PP_3249 (Oxidoreductase), Pseudomonas putida

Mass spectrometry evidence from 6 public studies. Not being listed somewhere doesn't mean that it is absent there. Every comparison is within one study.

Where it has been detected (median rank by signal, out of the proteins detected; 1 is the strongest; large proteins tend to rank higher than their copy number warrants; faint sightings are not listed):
  cultured cells: #1300 of 2600 (3 studies, 1100 to 1400)

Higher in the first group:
  fleQ deletion vs parent strain — engineered Pseudomonas putida KT2440 strain 2162 cells — 3.6-fold (n=4)
  gacA deletion vs parent strain — engineered Pseudomonas putida KT2440 strain 2162 cells — 2.8-fold (n=4)

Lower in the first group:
  L-malate added to D-alanine vs D-alanine alone — engineered Pseudomonas putida KT2440 strain grown in M9 minimal medium — 1.9-fold (n=3)
  50 uM PQQ vs DMSO, start-phase culture — Pseudomonas putida KT2440 cells — 2.8-fold (n=4)